# spx Global transcriptional regulator Spx in Staphylococcus aureus

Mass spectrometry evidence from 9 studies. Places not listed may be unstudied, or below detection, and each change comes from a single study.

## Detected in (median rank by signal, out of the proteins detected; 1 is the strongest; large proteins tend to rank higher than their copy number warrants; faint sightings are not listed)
- cultured cells; rank 580 of 1500 (8 studies, middle half 520 to 920)

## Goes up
- Staphylococcus aureus strain BPH2819 cultured cells | pooled human serum (2 h) vs RPMI 1640 medium (2 h) | 1.6× (n=6)

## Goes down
- ciprofloxacin-sensitive Staphylococcus aureus (strain NCTC 8325 background) | A549 cell infection environment vs TSB medium | 3.2× (n=3)
- Staphylococcus aureus USA300 JE2 strains grown in Mueller-Hinton broth | monensin-resistant mutant 1 vs susceptible parent strain | 1.5× (n=2)
- Staphylococcus aureus USA300 JE2 strains grown in Mueller-Hinton broth | monensin-resistant mutant 2 vs susceptible parent strain | 1.5× (n=2)
- Staphylococcus aureus USA300 JE2 strains grown in Mueller-Hinton broth | monensin-resistant mutant 3 vs susceptible parent strain | 1.9× (n=2)
- Staphylococcus aureus USA300 JE2 strains grown in Mueller-Hinton broth | monensin-resistant mutant 4 vs susceptible parent strain | 1.5× (n=2)